== Homo sapiens SPC24 Kinetochore protein Spc24 (entries 1 to 257 of 515) ==

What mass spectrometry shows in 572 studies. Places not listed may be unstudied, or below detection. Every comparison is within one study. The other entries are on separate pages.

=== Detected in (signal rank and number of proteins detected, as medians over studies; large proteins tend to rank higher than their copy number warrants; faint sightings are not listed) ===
- iPSC-derived midbrain progenitor cells	no. 480 of 6700 (1 study)
- SU-DIPGXIII cells	no. 330 of 2600 (1 study)
- epithelial cells	no. 540 of 2900 (1 study)
- MDA-MB-415 cells	no. 930 of 4000 (1 study)
- frontal lobe	no. 860 of 3000 (1 study)
- lymphoma cell lines	no. 1500 of 9100 (1 study)
- BEAS-2B cells	no. 1200 of 5100 (2 studies, 920 to 1400)
- HMEC-1 cells	no. 980 of 3300 (1 study)
- NT2 cells	no. 1300 of 6100 (2 studies, 840 to 1800)
- H9 embryonic stem cells	no. 1200 of 4600 (1 study)
- HEK293 Flp-In cells	no. 1700 of 8400 (1 study)
- RPE1 cells	no. 1200 of 3800 (2 studies, 960 to 1400)
- HCC1937 cells	no. 1200 of 4100 (1 study)
- ERα-CALUX cells	no. 1400 of 4700 (1 study)
- Flp-In 293 cells	no. 1800 of 7700 (1 study)
- pelvis bone marrow	no. 1500 of 5500 (1 study)
- cancer-associated fibroblasts	no. 1600 of 6400 (1 study)
- hTERT RPE-1 cells	no. 1800 of 7100 (3 studies, 1500 to 3600)
- UT-7 cells	no. 1600 of 5900 (1 study)
- hESC-derived organoids	no. 1900 of 7200 (1 study)
- MD55A3 cells	no. 2000 of 7700 (1 study)
- IMR-90 cells	no. 2000 of 7500 (1 study)
- SK-MEL-239 cells	no. 1600 of 4700 (1 study)
- OV81.2 cells	no. 2000 of 7200 (1 study)
- U2OS cells	no. 1800 of 5900 (16 studies, middle half 1500 to 2200)
- NT2-D1 cells	no. 1600 of 4800 (1 study)
- U1 cells (Homo sapiens with Human immunodeficiency virus 1)	no. 1900 of 6400 (1 study)
- U251 cells	no. 1800 of 5400 (3 studies, 1700 to 2800)
- MFM223 and MDA-MB-231 cells	no. 2000 of 6900 (1 study)
- K562 cells	no. 1900 of 6000 (20 studies, middle half 1400 to 2100)
- neural progenitor cells	no. 2000 of 6500 (4 studies, 1100 to 2500)
- vertebra bone marrow	no. 1900 of 5400 (1 study)
- HEL92.1.7 cells	no. 1900 of 5800 (1 study)
- ES-2 cells	no. 1800 of 4800 (1 study)
- iPSC-derived cardiomyocytes	no. 2400 of 8600 (2 studies, 1100 to 3700)
- H460 cells	no. 2100 of 6500 (1 study)
- cancer cell lines	no. 2200 of 6900 (2 studies, 1000 to 3300)
- synovial fibroblasts	no. 1200 of 2200 (1 study)
- COR-L24 cells	no. 2400 of 8500 (1 study)
- SKM-1 cells	no. 2000 of 6000 (1 study)
- AC16 cells	no. 2100 of 6500 (2 studies, 2000 to 2300)
- SK-N-BE(2)-C cells	no. 1800 of 4700 (1 study)
- bone marrow reticulocytes	no. 1100 of 1700 (1 study)
- IMR-32 cells	no. 1500 of 3200 (1 study)
- OCI-AML5 cells	no. 2000 of 5900 (1 study)
- MOLT-4 cells	no. 2000 of 5600 (2 studies, 1400 to 2600)
- K029A cells	no. 2200 of 6600 (1 study)
- HaCaT cells (Homo sapiens with Human alphaherpesvirus 1)	no. 2100 of 5800 (1 study)
- QBI-293 cells	no. 2300 of 7000 (1 study)
- ML-2 cells	no. 2100 of 5800 (1 study)
- HEK293T cells	no. 2100 of 5600 (34 studies, middle half 1500 to 2600)
- T-REx-293 cells	no. 2300 of 7100 (2 studies, 1400 to 3200)
- HaCaT cells	no. 2500 of 8400 (3 studies, 2000 to 3600)
- HAP1 cells	no. 2300 of 7100 (9 studies, middle half 1800 to 3300)
- SK-N-BE(2) cells	no. 2200 of 6600 (2 studies, 1700 to 2800)
- Ewing sarcoma cells	no. 2400 of 7300 (1 study)
- ovarian clear cell carcinoma cells	no. 2200 of 6100 (1 study)
- induced pluripotent stem cells	no. 2500 of 7700 (15 studies, middle half 2200 to 3100)
- HEK293 cells	no. 2200 of 6000 (41 studies, middle half 1700 to 3400)
- HMC3 cells	no. 2500 of 8100 (2 studies, 1700 to 3400)
- EGI-1 cells	no. 2200 of 5800 (1 study)
- HCT-15 cells	no. 2200 of 5900 (2 studies, 1400 to 3000)
- Caki-2 cells	no. 1600 of 3300 (1 study)
- A549-ACE2 cells	no. 2100 of 5400 (2 studies, 1900 to 2300)
- GAMG cells	no. 2400 of 7000 (2 studies, 2000 to 2800)
- teratoma	no. 1700 of 3400 (1 study)
- Expi293F cells	no. 1700 of 3400 (1 study)
- H1299 cells	no. 2500 of 7300 (3 studies, 1400 to 3900)
- MO3.13 cells	no. 1300 of 2000 (1 study)
- neuroblastoma cells	no. 1800 of 3800 (1 study)
- diffuse intrinsic pontine glioma cells	no. 1900 of 4100 (1 study)
- A2780 cells	no. 2500 of 7300 (3 studies, 2100 to 5000)
- KG-1 cells	no. 2300 of 6000 (1 study)
- brainstem organoids	no. 1600 of 3000 (1 study)
- PANC-1 cells	no. 2500 of 7200 (4 studies, 1400 to 3900)
- OCI-AML2 cells	no. 2300 of 6100 (1 study)
- 143B cells	no. 2000 of 4500 (1 study)
- SaOS-2 cells	no. 2200 of 5400 (2 studies, 1600 to 2800)
- U937 cells	no. 2200 of 5400 (6 studies, 1600 to 2900)
- RD cells	no. 2700 of 7700 (2 studies, 2100 to 3300)
- MIA PaCa-2 cells	no. 2400 of 6100 (7 studies, 1200 to 2800)
- Jurkat cells	no. 2400 of 6300 (16 studies, middle half 2100 to 2900)
- HEK293T cells (Homo sapiens with Severe acute respiratory syndrome coronavirus 2)	no. 2200 of 5200 (1 study)
- Caki-1 cells	no. 1400 of 2200 (1 study)
- activated CD4+ T cells	no. 1800 of 3400 (1 study)
- A431 cells	no. 2700 of 8000 (2 studies, 2500 to 2900)
- A549-ACE2 cells (Homo sapiens with Severe acute respiratory syndrome-related coronavirus)	no. 2300 of 5700 (1 study)
- CD8+ CAR-T cells	no. 2400 of 6400 (1 study)
- 1BR3-hTERT cells	no. 2600 of 7400 (1 study)
- A549-ACE2 cells (Homo sapiens with Severe acute respiratory syndrome coronavirus 2)	no. 2300 of 5400 (2 studies, 2200 to 2300)
- glioblastoma primary cells	no. 1800 of 3200 (1 study)
- MAST109 cells	no. 2900 of 8700 (1 study)
- T24 cells	no. 2400 of 5700 (3 studies, 1500 to 3800)
- SKOV3-IP1 cells	no. 2500 of 6300 (1 study)
- BJ-5ta cells	no. 2500 of 6400 (1 study)
- SeAx cells	no. 1900 of 3500 (1 study)
- SIG-M5 cells	no. 2400 of 5800 (1 study)
- SK-OV-3 cells	no. 2100 of 4400 (4 studies, 890 to 2200)
- LPS141 cells	no. 2600 of 6600 (1 study)
- MelJuSo cells	no. 2600 of 6700 (1 study)
- MM6 cells	no. 2500 of 5900 (1 study)
- KARPAS-45 cells	no. 1900 of 3400 (1 study)
- OVCAR-3 cells	no. 3000 of 8700 (2 studies, 2300 to 3700)
- iPS cells	no. 2000 of 3800 (4 studies, 1700 to 2200)
- OPM-2 cells	no. 2900 of 8100 (1 study)
- MM.1S cells	no. 2400 of 5600 (8 studies, middle half 2200 to 2500)
- EOL-1 cells	no. 2500 of 5900 (1 study)
- Huh7 xenograft tumor (Homo sapiens with Mus musculus)	no. 2200 of 4400 (1 study)
- A1847 cells	no. 2200 of 4400 (1 study)
- skin fibroblasts	no. 2000 of 3800 (3 studies, 540 to 2100)
- cultured breast cell line	no. 2800 of 6900 (1 study)
- fibroblasts	no. 2900 of 7600 (1 study)
- iPSC-derived cardiomyocyte differentiation culture	no. 2200 of 4400 (1 study)
- RPTEC/TERT1 cells	no. 1900 of 3300 (2 studies, 1800 to 2100)
- umbilical vein endothelial cells	no. 2600 of 5900 (2 studies, 1400 to 3800)
- Ramos cells	no. 2700 of 6600 (3 studies, 1800 to 2900)
- BeWo b30 cells	no. 2100 of 4000 (1 study)
- KG-1a cells	no. 2600 of 6000 (1 study)
- NB1 cells	no. 3100 of 8300 (2 studies, 2400 to 3700)
- SQ20B cells	no. 1900 of 3200 (1 study)
- NCI-H929 cells	no. 3100 of 8500 (1 study)
- HT-1080 cells	no. 3100 of 8200 (3 studies, 2700 to 3100)
- Ewing sarcoma xenograft tumors (Homo sapiens with Mus musculus)	no. 2500 of 5600 (1 study)
- THP-1 cells	no. 2600 of 5900 (10 studies, middle half 1900 to 3000)
- ECRF24 cells	no. 2000 of 3300 (1 study)
- A549 cells (Homo sapiens with Simian adenovirus Y25 with Severe acute respiratory syndrome coronavirus 2)	no. 2700 of 6400 (1 study)
- SEM cells	no. 3100 of 8100 (1 study)
- Mono-Mac-6 cells	no. 2700 of 6000 (1 study)
- MDA-MB-468 cells	no. 2500 of 5400 (4 studies, 2100 to 3500)
- 1321N1 cells	no. 3600 of 11000 (1 study)
- ChiPS4 cells	no. 2200 of 3900 (1 study)
- A-498 cells	no. 2600 of 5300 (2 studies, 1800 to 3400)
- Caco-2 cells (Homo sapiens with Severe acute respiratory syndrome coronavirus 2)	no. 2400 of 4500 (1 study)
- patient-derived glioblastoma cells	no. 2200 of 4100 (1 study)
- SW1990 cells	no. 3000 of 7000 (1 study)
- glioblastoma cells	no. 3000 of 7200 (3 studies, 1800 to 5600)
- SNU-423 cells	no. 2900 of 6600 (1 study)
- MV4-11 cells	no. 2900 of 6700 (5 studies, 1400 to 3600)
- DLD-1 cells	no. 2800 of 6400 (4 studies, 2400 to 3800)
- stem cell-derived cerebral organoids	no. 2600 of 5600 (1 study)
- H4 cells	no. 2500 of 5100 (1 study)
- MOLM-13 cells	no. 3100 of 7600 (2 studies, 2600 to 3600)
- LP-1 cells	no. 3200 of 8100 (1 study)
- Mast97 cells	no. 3300 of 8700 (1 study)
- NCI-H1650 cells	no. 2100 of 3300 (1 study)
- SET-2 cells	no. 2700 of 5900 (1 study)
- NCI-H1975 cells	no. 3200 of 7900 (1 study)
- HMy2.C1R cells	no. 3100 of 7700 (1 study)
- ALL-SIL cells	no. 2100 of 3300 (1 study)
- NALM-6 cells	no. 3200 of 8100 (1 study)
- SH-SY5Y cells	no. 3100 of 7500 (12 studies, middle half 2200 to 4000)
- NCI-H2030 cells	no. 2700 of 5600 (2 studies, 2100 to 3300)
- HBEC3-KT cells	no. 2500 of 4600 (1 study)
- SNU-C5 cells (Homo sapiens with Escherichia coli)	no. 3500 of 9100 (1 study)
- keratinocytes	no. 2400 of 4200 (1 study)
- JSQ-3 cells	no. 2100 of 3300 (1 study)
- Huh1 cells	no. 2800 of 5900 (2 studies, 2400 to 3200)
- T47D cells	no. 2500 of 4800 (5 studies, 1400 to 4100)
- AC16 cells (Homo sapiens with Severe acute respiratory syndrome coronavirus 2)	no. 2400 of 4400 (1 study)
- RC-K8 cells	no. 3300 of 7800 (1 study)
- iPSC-derived cardiac cells	no. 3100 of 6800 (1 study)
- BxPC-3 cells	no. 2100 of 3400 (2 studies, 2100 to 2200)
- LM3 cells	no. 2700 of 5300 (1 study)
- IGROV1 cells	no. 2700 of 5200 (1 study)
- A549 cells (Homo sapiens with Influenza B virus)	no. 2700 of 5300 (1 study)
- 22Rv1 cells	no. 2900 of 6000 (3 studies, 1800 to 3400)
- SNU-C5 cells	no. 3300 of 8000 (1 study)
- MCF-7 cells	no. 3000 of 6400 (17 studies, middle half 1900 to 3600)
- Caco-2 cells	no. 2500 of 4500 (3 studies, 2000 to 3500)
- KMS-34 cells	no. 2600 of 4700 (1 study)
- CCRF-CEM cells	no. 2300 of 3600 (1 study)
- BT-20 cells	no. 3400 of 8100 (1 study)
- MDA-MB-231 cells	no. 3000 of 6400 (15 studies, middle half 2200 to 3500)
- SW620 cells	no. 2800 of 5300 (2 studies, 2200 to 3300)
- RCC4 cells	no. 3000 of 6300 (1 study)
- OVSAHO cells	no. 2700 of 5000 (1 study)
- TIG-3 cells	no. 3100 of 6700 (1 study)
- BLM cells	no. 3300 of 7700 (1 study)
- T cells	no. 2200 of 3300 (4 studies, 1300 to 2500)
- OCI-AML3 cells	no. 2700 of 5100 (2 studies, 2600 to 2700)
- NLF cells	no. 2300 of 3600 (1 study)
- SK-MEL-147 cells	no. 3400 of 8000 (1 study)
- neural stem cells	no. 3500 of 8400 (2 studies)
- pancreatic stellate cells	no. 2500 of 4200 (1 study)
- SK-N-BE(2) cells (Homo sapiens with Human alphaherpesvirus 3)	no. 2900 of 5600 (1 study)
- iPSC-derived neurons	no. 3200 of 6900 (3 studies, 3100 to 3800)
- SK-MEL-2 cells	no. 3100 of 6600 (1 study)
- BT-474 cells	no. 3400 of 7300 (2 studies, 3100 to 3600)
- PEO1 cells	no. 3100 of 6300 (1 study)
- Kasumi-1 cells	no. 2800 of 5000 (2 studies, 2700 to 2900)
- RS4;11 cells	no. 3000 of 5800 (1 study)
- HUVEC-CS cells	no. 3000 of 5900 (1 study)
- foreskin fibroblasts	no. 3000 of 5800 (2 studies, 1400 to 4600)
- KCNR cells	no. 3700 of 8700 (1 study)
- low-density neutrophils	no. 2300 of 3200 (1 study)
- ABC-1 cells	no. 2300 of 3300 (1 study)
- LOUCY cells	no. 2400 of 3600 (1 study)
- induced regulatory T cells	no. 2400 of 3500 (1 study)
- OCI-Ly1 cells	no. 3600 of 7900 (1 study)
- BT40 cells	no. 2700 of 4600 (1 study)
- SD-1 cells	no. 3000 of 5700 (1 study)
- A549 cells (Homo sapiens with Severe acute respiratory syndrome coronavirus 2)	no. 2400 of 3600 (1 study)
- EA.hy926 cells	no. 3600 of 7900 (2 studies, 3200 to 3900)
- PL-21 cells	no. 3100 of 5700 (1 study)
- lentoid bodies	no. 3800 of 8700 (1 study)
- LNCaP cells	no. 3800 of 8800 (1 study)
- dermal fibroblasts	no. 2800 of 4600 (2 studies, 2400 to 3200)
- A549 cells	no. 3500 of 7100 (14 studies, middle half 2800 to 4300)
- Huh7 cells	no. 3600 of 7700 (6 studies, 1200 to 5800)
- SK-MEL-28 cells	no. 4300 of 11000 (1 study)
- NB4 cells	no. 3200 of 6000 (1 study)
- SW480 cells	no. 3500 of 7400 (6 studies, 2700 to 5100)
- CHME3 cells	no. 2500 of 3800 (1 study)
- mammary epithelial and breast cancer cell lines	no. 2700 of 4300 (1 study)
- AsPC-1 cells	no. 3400 of 6700 (1 study)
- LM2 cells	no. 3500 of 7100 (1 study)
- A375 cells	no. 3200 of 6100 (7 studies, 1800 to 4900)
- PLB-985 cells	no. 3200 of 5900 (1 study)
- Burkitt lymphoma tumor	no. 2900 of 4900 (1 study)
- VL-17A cells	no. 3300 of 6100 (1 study)
- bone marrow stromal stem cells	no. 2500 of 3700 (1 study)
- HFFF-TERT fibroblasts (Homo sapiens with Vaccinia virus)	no. 3500 of 6900 (2 studies, 2600 to 4400)
- OECM-1 cells	no. 3500 of 6700 (1 study)
- JJN-3 cells	no. 3900 of 8400 (1 study)
- KYSE-270 cells	no. 3900 of 8300 (1 study)
- iPSC-derived myoblasts	no. 3200 of 5700 (1 study)
- PC-3 cells	no. 3600 of 7000 (4 studies, 2200 to 5100)
- A375R cells	no. 3200 of 5600 (1 study)
- NCI-H660 cells	no. 4200 of 9500 (1 study)
- SUM159PT cells	no. 3200 of 5500 (3 studies, 2500 to 3300)
- HepG2 cells	no. 3500 of 6600 (6 studies, 1900 to 5200)
- SK-N-SH cells (Homo sapiens with Severe acute respiratory syndrome coronavirus 2)	no. 2900 of 4600 (1 study)
- OVCAR-8 cells	no. 3400 of 6300 (2 studies, 3200 to 3600)
- skin-derived mast cells	no. 2800 of 4100 (1 study)
- HL-60 cells	no. 3300 of 5700 (3 studies, 2800 to 3300)
- HFFF-TERT fibroblasts	no. 3600 of 6900 (2 studies, 2800 to 4400)
- MCF7 and T47D cells	no. 3700 of 7400 (1 study)
- HFFF-TERT fibroblasts (Homo sapiens with human cytomegalovirus)	no. 3300 of 5800 (1 study)
- mobilized peripheral blood CD34+ cells	no. 4000 of 8300 (1 study)
- jejunal enteroids	no. 3600 of 6700 (1 study)
- JeKo-1 cells	no. 3300 of 5500 (1 study)
- DAOY cells	no. 3400 of 5900 (2 studies, 2900 to 3900)
- LNCaP AI cells	no. 3600 of 6700 (1 study)
- vertebra	no. 3300 of 5700 (1 study)
- Hep3B2.1-7 cells	no. 3600 of 6600 (1 study)
- HCT116 cells	no. 3400 of 6000 (19 studies, middle half 2800 to 4000)
- mesenchymal stem cells	no. 3900 of 7500 (1 study)
- Panc 10.05 cells	no. 3300 of 5500 (1 study)
- TT cells	no. 4000 of 8100 (1 study)
- double-positive cells	no. 3400 of 5800 (1 study)
- RKO cells	no. 3800 of 7200 (2 studies, 3700 to 3900)
- germinal vesicle oocytes	no. 3500 of 6000 (1 study)
- luminal progenitor cells	no. 3400 of 5800 (1 study)
- dental pulp stem cells	no. 3000 of 4400 (1 study)
- NIH:OVCAR-3 cells	no. 3200 of 4900 (1 study)
- glioma stem cells	no. 4200 of 8500 (2 studies, 4100 to 4200)
- iPSC-derived astrocytes (Homo sapiens with JC polyomavirus)	no. 4000 of 7600 (1 study)